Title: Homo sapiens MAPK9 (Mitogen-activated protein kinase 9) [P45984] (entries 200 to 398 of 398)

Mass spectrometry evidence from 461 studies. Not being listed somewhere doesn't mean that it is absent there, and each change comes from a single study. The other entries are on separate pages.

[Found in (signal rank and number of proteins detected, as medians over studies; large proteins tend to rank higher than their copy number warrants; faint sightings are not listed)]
• mammary epithelial and breast cancer cell lines	rank 2900 of 4300 (1 study)
• NALM-6 cells	rank 4100 of 8100 (1 study)
• astrocytes (Homo sapiens with Human immunodeficiency virus 1 with Severe acute respiratory syndrome coronavirus 2)	rank 3400 of 5600 (1 study)
• MDA-MB-231 cells	rank 3700 of 6600 (11 studies, middle half 3200 to 4400)
• DAOY cells	rank 3500 of 5900 (2 studies, 2600 to 4400)
• colon organoids	rank 3900 of 7500 (1 study)
• iPSC-derived neurons	rank 4100 of 8200 (2 studies, 3700 to 4500)
• peripheral blood mononuclear cells	rank 3600 of 6300 (3 studies, 2800 to 4000)
• colon goblet cells	rank 3700 of 6800 (1 study)
• urinary bladder	rank 3100 of 4600 (1 study)
• LS1034 cells	rank 4000 of 7900 (1 study)
• OV81.2 cells	rank 3900 of 7200 (1 study)
• retinal pigment epithelium	rank 3900 of 7100 (1 study)
• CD4+ CAR-T cells	rank 3300 of 5100 (1 study)
• bone marrow mesenchymal stem cells	rank 3900 of 7100 (1 study)
• skull	rank 3300 of 5100 (1 study)
• K562 cells	rank 3900 of 7100 (12 studies, middle half 3700 to 4300)
• OVCAR-8 cells	rank 3700 of 6300 (2 studies, 3500 to 3800)
• breast	rank 3900 of 7300 (1 study)
• colon cancer cells	rank 3600 of 6100 (1 study)
• jejunal mucosa	rank 3700 of 6400 (1 study)
• LS180 cells	rank 4800 of 11000 (1 study)
• coronary artery endothelial cells	rank 3200 of 4800 (1 study)
• leukemic stem/progenitor cells	rank 4100 of 7800 (1 study)
• OECM-1 cells	rank 3800 of 6700 (1 study)
• ARPE-19 cells	rank 4300 of 8300 (1 study)
• SNU-423 cells	rank 3800 of 6600 (1 study)
• THP-1 macrophages (Homo sapiens with Vaccinia virus)	rank 4000 of 7200 (1 study)
• embryoid bodies	rank 4000 of 7200 (1 study)
• A549 cells	rank 4100 of 7500 (13 studies, middle half 3300 to 4600)
• sperm	rank 3300 of 5000 (3 studies, 1900 to 3600)
• fibroblasts (Homo sapiens with human cytomegalovirus)	rank 3800 of 6600 (1 study)
• osteoblasts	rank 4000 of 7100 (1 study)
• iPSC-derived astrocytes	rank 3900 of 6900 (3 studies, 3000 to 4500)
• mobilized peripheral blood CD34+ cells	rank 4300 of 8300 (1 study)
• valve interstitial cells	rank 4100 of 7600 (1 study)
• HT-1080 cells	rank 4500 of 8900 (1 study)
• EGI-1 cells	rank 3600 of 5800 (1 study)
• osteosarcoma cells	rank 4000 of 7100 (1 study)
• medulloblastoma	rank 4200 of 7700 (2 studies, 3900 to 4400)
• BLM cells	rank 4200 of 7700 (1 study)
• endothelial colony forming cells	rank 4400 of 8300 (1 study)
• ovarian tumor	rank 4100 of 7300 (3 studies, 3500 to 4200)
• cardiac organoids	rank 3900 of 6600 (1 study)
• DKFZ-BT40 cells	rank 3600 of 5600 (1 study)
• choroid plexus organoids	rank 3800 of 6300 (1 study)
• skin	rank 3500 of 5400 (1 study)
• A375R cells	rank 3600 of 5600 (1 study)
• OCI-Ly1 cells	rank 4300 of 7900 (1 study)
• NCI-H1975 cells	rank 4400 of 7900 (1 study)
• brain organoids (Homo sapiens with Oropouche virus)	rank 3500 of 5200 (1 study)
• NCI-H929 cells	rank 4500 of 8500 (1 study)
• MIA PaCa-2 cells	rank 4100 of 6800 (5 studies, 2500 to 5800)
• memory T cells	rank 3700 of 5500 (1 study)
• prostate cancer organoids	rank 4200 of 7100 (1 study)
• trophectoderm-like cells	rank 4600 of 8600 (1 study)
• embryonic stem cells	rank 4700 of 8900 (3 studies, 4600 to 5600)
• A431 cells	rank 4400 of 7900 (1 study)
• naive T cells	rank 3700 of 5400 (1 study)
• 1321N1 cells	rank 5200 of 11000 (1 study)
• HFFF-TERT fibroblasts (Homo sapiens with human cytomegalovirus)	rank 3800 of 5800 (1 study)
• SK-MEL-2 cells	rank 4100 of 6600 (1 study)
• HFFF-TERT fibroblasts (Homo sapiens with Human betaherpesvirus 5)	rank 4200 of 7000 (2 studies, 3300 to 5100)
• blastocyst	rank 3800 of 5800 (1 study)
• HAP1 cells	rank 4300 of 7200 (7 studies, 3000 to 5000)
• DU145 cells	rank 3900 of 6000 (1 study)
• U937 cells	rank 4300 of 7300 (1 study)
• jejunal enteroids	rank 4200 of 6700 (1 study)
• A549-ACE2 cells (Homo sapiens with Severe acute respiratory syndrome coronavirus 2)	rank 4100 of 6300 (1 study)
• T-ALL cells	rank 4400 of 7500 (1 study)
• pancreatic tumor	rank 4600 of 8200 (2 studies, 4000 to 5200)
• T47D cells	rank 3900 of 5800 (2 studies, 3200 to 4600)
• THP-1 macrophages	rank 3800 of 5500 (3 studies, 2000 to 3900)
• colorectal cancer organoids	rank 4000 of 6200 (1 study)
• vertebra	rank 3900 of 5700 (1 study)
• luminal progenitor cells	rank 3900 of 5800 (1 study)
• induced pluripotent stem cells	rank 4600 of 7900 (9 studies, middle half 4000 to 4700)
• glioblastoma cells	rank 4400 of 7200 (3 studies, 2700 to 4400)
• Caco-2 cells (Homo sapiens with Severe acute respiratory syndrome coronavirus 2)	rank 4100 of 6300 (2 studies, 3300 to 4800)
• SW620 cells	rank 4600 of 7900 (1 study)
• Hs 578T cells	rank 3800 of 5500 (1 study)
• IMR-90 cells	rank 4500 of 7500 (1 study)
• iPSC-derived dopaminergic neurons	rank 4900 of 8800 (1 study)
• jejunal enterocytes	rank 4100 of 6200 (1 study)
• iPSC-derived retinal pigment epithelium	rank 4600 of 7600 (1 study)
• TT cells	rank 4700 of 8100 (1 study)
• Hep3B2.1-7 cells	rank 4300 of 6600 (1 study)
• A549-ACE2 cells	rank 4200 of 6300 (1 study)
• SKOV3-IP1 cells	rank 4200 of 6300 (1 study)
• BT-474 cells	rank 4800 of 8000 (2 studies, 2800 to 6700)
• Huh7 cells	rank 4600 of 7600 (7 studies, 1800 to 5400)
• skin tumor	rank 4300 of 6500 (1 study)
• HepG2 cells	rank 4600 of 7400 (12 studies, middle half 3300 to 4800)
• liver metastasis	rank 4500 of 7000 (1 study)
• NCI-H292 cells	rank 4100 of 6000 (1 study)
• synovial membrane	rank 4500 of 7000 (1 study)
• kidney cortex	rank 4300 of 6200 (1 study)
• Caco-2 cells	rank 4600 of 7100 (2 studies, 4300 to 4900)
• hESC-derived organoids	rank 4700 of 7200 (1 study)
• lentoid bodies	rank 5200 of 8700 (1 study)
• iPSC-derived midbrain progenitor cells	rank 4600 of 6700 (1 study)
• iPSC-derived neuronal cells	rank 4900 of 7600 (1 study)
• fibroblasts	rank 4800 of 7300 (3 studies, 2100 to 5200)
• giant cell tumor of bone cells	rank 4700 of 7000 (1 study)
• fibroblasts (Homo sapiens with Murine respirovirus)	rank 4800 of 7300 (1 study)
• BT-549 cells	rank 4700 of 7000 (1 study)
• KM12C cells	rank 4700 of 6800 (1 study)
• cultured breast cell line	rank 4700 of 6900 (1 study)
• 1BR3-hTERT cells	rank 4900 of 7400 (1 study)
• Huh7 cells (Homo sapiens with MERS coronavirus)	rank 4700 of 6900 (1 study)
• cerebral organoids	rank 4800 of 7200 (2 studies, 4400 to 5200)
• KBM-7 cells	rank 4900 of 7500 (1 study)
• MCF7 and T47D cells	rank 4900 of 7400 (1 study)
• 293T cells	rank 5000 of 7600 (1 study)
• SW1463 cells	rank 5300 of 8600 (1 study)
• 293T cells (Homo sapiens with Severe acute respiratory syndrome coronavirus 2)	rank 5000 of 7600 (1 study)
• neural stem cells	rank 5300 of 8400 (2 studies, 4500 to 6100)
• HT-29 cells	rank 5600 of 9400 (2 studies, 5500 to 5700)
• HaCaT cells	rank 5500 of 9000 (2 studies, 5400 to 5700)
• DLD-1 cells	rank 5500 of 8900 (3 studies, 3100 to 6200)
• placenta barrier model	rank 4900 of 7000 (1 study)
• NB1 cells	rank 5400 of 8300 (2 studies, 4600 to 6100)
• Huh7 cells (Homo sapiens with Severe acute respiratory syndrome coronavirus 2)	rank 5100 of 7600 (1 study)
• U2OS cells	rank 5500 of 8700 (2 studies, 4900 to 6200)
• JJN-3 cells	rank 5500 of 8400 (1 study)
• MEL202 R625G-DEG cells	rank 5300 of 7900 (1 study)
• KYSE-270 cells	rank 5500 of 8300 (1 study)
• Merkel cell carcinoma xenograft tumor (Homo sapiens with Mus musculus)	rank 6700 of 11000 (1 study)

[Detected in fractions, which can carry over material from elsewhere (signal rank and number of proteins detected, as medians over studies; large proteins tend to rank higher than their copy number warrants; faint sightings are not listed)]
• HEK293T cells, REEP5-positive ER membrane vesicles	rank 780 of 3700 (1 study)
• HEK293T cells, microsomes	rank 1800 of 6400 (1 study)

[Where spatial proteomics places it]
• cytosol	U2OS cells, NCI-H2009 cells, HEK293 cells, SGBS adipocytes, SGBS preadipocytes, iNeurons

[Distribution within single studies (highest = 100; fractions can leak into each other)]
• kidney cancer cell lines 100, pleura cancer cell lines 94, biliary tract cancer cell lines 74, breast cancer cell lines 70, down to upper aerodigestive tract cancer cell lines 37
• HCC1954 cells 100, LCC2 cells 61, MCF7 cells 61, SK-BR-3 cells 55, down to HCC1187 cells 37
• SK-MEL-1 cells 100, SK-MEL-3 cells 62, SH-4 cells 62, A375 cells 59, down to RPMI-7951 cells 38
• COG-LL-394h cells 100, CCRF-HSB-2 cells 87, COG-LL-355h cells 86, COG-LL-319h cells 84, down to CCRF-CEM cells 43
• SU.86.86 cells 100, COR-L24 cells 22, TT cells 11, KYSE-270 cells 5
• SNU-182 cells 100, SNU-387 cells 96, HLF cells 48, HepG2 cells 47, down to HuH-1 cells 21
• K562 cells 100, NOMO-1 cells 80, MOLM-16 cells 27
• fractions of HEK293T cells: REEP5-positive ER membrane vesicles 100, whole 46, microsomes 42

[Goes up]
• SARS-CoV-2 infection (24 h) vs mock, in human Calu-3 cells: 1.9-fold (n=3)
• gefitinib-resistant HCC827/GR vs parental HCC827, in human HCC827 lung adenocarcinoma cells: 1.6-fold (n=3)
• day 2 vs day 0 of neuronal differentiation, in H9 human embryonic stem cells differentiating into induced neurons by NGN2 induction: 1.4-fold (n=2)
• day 6 vs day 0 of neuronal differentiation, in H9 human embryonic stem cells differentiating into induced neurons by NGN2 induction: 1.5-fold (n=2)
• day 8 vs day 0 of neuronal differentiation, in H9 human embryonic stem cells differentiating into induced neurons by NGN2 induction: 1.5-fold (n=2)
• day 10 vs day 0 of neuronal differentiation, in H9 human embryonic stem cells differentiating into induced neurons by NGN2 induction: 1.8-fold (n=2)
• day 12 vs day 0 of neuronal differentiation, in H9 human embryonic stem cells differentiating into induced neurons by NGN2 induction: 1.9-fold (n=2)
• iPSC-derived endothelial cells (day 21) vs undifferentiated iPSCs, in human iPSC-derived endothelial cells vs human induced pluripotent stem cells: 1.9-fold (n=3)
• differentiation day 4 (96 h) vs proliferating myoblasts (day -1), in immortalized human KM155C25 skeletal muscle satellite cells: 1.3-fold (n=3)
• STARD7 shRNA knockdown vs control shRNA, in human MCF7 breast cancer cells: 1.5-fold (n=3)
• long-term estrogen-deprived (LTED) vs parental, both serum-starved and unstimulated, in human MCF7 breast cancer cells: 1.6-fold (n=3)
• palbociclib (7 days) vs DMSO, in serum-containing medium, in human MDA-MB-231 breast cancer cells: 1.4-fold (n=2)
• palbociclib (7 days) vs DMSO, serum-free medium for the last 24 h, in human MDA-MB-231 breast cancer cells: 1.3-fold (n=3)
• PMA (96 h) vs untreated, in human MO3.13 oligodendroglial cell line: 1.8-fold (n=3)
• PMA vs untreated, in human MO3.13 oligodendroglial cell line: 1.5-fold (n=3)
• differentiated vs undifferentiated, wild type, in human SH-SY5Y neuroblastoma cells: 1.9-fold (n=3)
• heterozygous USP7 knockout vs wild type, undifferentiated, in human SH-SY5Y neuroblastoma cells: 2.2-fold (n=3)

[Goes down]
• term vs second trimester gestation, in extracellular vesicles isolated from human amniotic fluid: 1.7-fold (n=6)
• HIV-1 and SARS-CoV-2 co-infection vs mock, in primary human brain astrocytes cultured from healthy cortical tissue: 1.3-fold (n=3)
• EBV infection (2 days) vs uninfected, in primary B cells isolated from human peripheral blood and cultured: 1.8-fold (n=3)
• EBV infection (4 days) vs uninfected, in primary B cells isolated from human peripheral blood and cultured: 2-fold (n=3)
• EBV infection (7 days) vs uninfected, in primary B cells isolated from human peripheral blood and cultured: 1.9-fold (n=3)
• c9+FTLD-TDP vs healthy control, in brain tissue from human donors: 1.7-fold (n=10)
• FBL knockdown vs scrambled control, 96 h, in cultured human cells: 1.4-fold (n=3)
• TM9SF2 knockdown vs non-targeting shRNA control, in human H460 lung cancer cells: 1.7-fold (n=3)
• MG132 (from 2 h after infection) vs no MG132, in vaccinia virus infection at 12 h, in human HFFF-TERT fibroblasts: 1.3-fold (n=3)
• iPSC 201B7 vs parental dermal fibroblasts, in human induced pluripotent stem cells 201B7 vs human dermal fibroblasts HDF1388 in culture: 1.9-fold (n=3)
• day 7 of neuronal differentiation vs undifferentiated iPSCs, in human KOLF2.1J iPSCs differentiated into neurons in culture: 3.2-fold (n=5)
• day 10 of neuronal differentiation vs undifferentiated iPSCs, in human KOLF2.1J iPSCs differentiated into neurons in culture: 1.6-fold (n=5)
• day 28 of neuronal differentiation vs undifferentiated iPSCs, in human KOLF2.1J iPSCs differentiated into neurons in culture: 2.7-fold (n=5)
• day 7 of differentiation vs day 0 iPSCs, in human Ff-I01 iPSCs differentiated into hepatocyte-like cells in 2D culture: 2.3-fold (n=3)
• day 9 of differentiation vs day 0 iPSCs, in human Ff-I01 iPSCs differentiated into hepatocyte-like cells in 2D culture: 2.3-fold (n=3)
• day 11 of differentiation vs day 0 iPSCs, in human Ff-I01 iPSCs differentiated into hepatocyte-like cells in 2D culture: 2.1-fold (n=3)
• day 13 of differentiation vs day 0 iPSCs, in human Ff-I01 iPSCs differentiated into hepatocyte-like cells in 2D culture: 1.9-fold (n=3)
• day 17 of differentiation vs day 0 iPSCs, in human Ff-I01 iPSCs differentiated into hepatocyte-like cells in 2D culture: 3.4-fold (n=2)
• SW620 vs SW480 cells, in human SW620 colorectal adenocarcinoma cells vs human SW480 colorectal adenocarcinoma cells: 1.5-fold (n=3)
• TBXT-inhibiting DARPin D4 vs control DARPin E3_5, both with non-targeting sgRNA, in human UM-Chor1 chordoma cells expressing Cas9: 3-fold (n=3)
• TBXT-inhibiting DARPin D4 vs control DARPin E3_5, both with IGFBP3 knockout, in human UM-Chor1 chordoma cells expressing Cas9: 2.8-fold (n=3)

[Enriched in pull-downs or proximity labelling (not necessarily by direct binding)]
• XO44 probe pull-down vs no-probe control, in XO44 probe pull-downs from human HEK293T cells: quantified only in Probe only (n=2)
• XO44 probe vs no probe, in XO44 kinase-probe pull-downs from human HEK293T cells: quantified only in probe only (n=2)
• FLAG-USP19 pull-down vs FLAG-MXRA8 pull-down, in anti-FLAG pull-downs from human HEK293T cells: quantified only in USP19 bait (n=4)
• AKAP2 pull-down vs empty vector pull-down, in Strep-Tactin pull-downs from human HEK293T cells: quantified only in AKAP2 bait (n=3)
• probe XO44 (2 µM, 1 h) vs DMSO, in probe-labelled proteins enriched by NeutrAvidin pull-down from human Jurkat cells: 13-fold (n=3)
• XO44 probe vs no-probe vehicle, in XO44 probe pull-downs from human MV4-11 cells: quantified only in Probe only (n=2)
• XO44 probe vs no probe, in XO44 probe pull-downs from human MV4-11 cells: quantified only in Probe only (n=2)

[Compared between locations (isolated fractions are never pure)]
• nucleus vs cytosol, resting cells, in Homo sapiens CD4+ T cells: 5.1-fold lower (n=3)
• membrane/organelle fraction vs cytosol, resting cells, in Homo sapiens CD4+ T cells: 3.2-fold lower (n=3)
• nuclear fraction vs cytoplasmic fraction, in Homo sapiens HEK293F cells: 2.1-fold lower (n=4)
• HUVECs vs iPSCs, in Homo sapiens: 2.4-fold higher (n=3)
• ductal organoids vs exocrine tissue, in Homo sapiens: 7.7-fold lower (n=2)

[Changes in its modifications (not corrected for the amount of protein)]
• Y185 phosphorylation (P45984): 30 min anti-IgM stimulation vs unstimulated, both with DMSO solvent, in human BL-2 Burkitt lymphoma cells: 1.5-fold higher (n=2)
• Y185 phosphorylation (P45984): 10% serum (10 min) vs untreated, in human cardiac myocytes (HCM) in culture: 1.9-fold lower (n=4)
• Y185 phosphorylation (P45984): osimertinib-resistant AZR3 vs sensitive parental, both DMSO-treated, in human H1975 lung adenocarcinoma cells: 2.5-fold higher (n=3)
• Y185 phosphorylation (P45984): osimertinib-resistant AZR4 vs sensitive parental, both DMSO-treated, in human H1975 lung adenocarcinoma cells: 1.9-fold higher (n=3)
• Y185 phosphorylation (P45984): osimertinib-resistant AZR3 vs sensitive parental, both treated with 50 nM osimertinib for 1 h, in human H1975 lung adenocarcinoma cells: 2.6-fold higher (n=3)
• Y185 phosphorylation (P45984): pancreatic tumor vs non-tumor tissue, in human pancreatic tissue: 3.9-fold lower (n=15)
• Y185 phosphotyrosine (P45984): BTK L528W vs wild-type BTK, both DMSO-treated, in human TMD8 lymphoma cells expressing BTK: 1.8-fold higher (n=2)
• Y185 phosphotyrosine (P45984): pirtobrutinib vs DMSO in wild-type BTK cells, in human TMD8 lymphoma cells expressing BTK: 2.1-fold higher (n=2)
• Y185 phosphotyrosine (P45984): pirtobrutinib vs DMSO in BTK L528W cells, in human TMD8 lymphoma cells expressing BTK: 1.5-fold higher (n=3)